# Equus caballus NDUFAF7 NADH dehydrogenase (ubiquinone) complex I, assembly factor 7

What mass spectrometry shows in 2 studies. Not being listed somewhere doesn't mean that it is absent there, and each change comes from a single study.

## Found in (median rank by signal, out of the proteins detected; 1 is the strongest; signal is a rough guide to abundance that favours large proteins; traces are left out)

* left ventricle	rank 1400 of 4500 (1 study)
* right ventricle	rank 1400 of 4600 (1 study)
* left atrium	rank 1200 of 3500 (2 studies, 1100 to 1300)
* right atrium	rank 1500 of 4800 (1 study)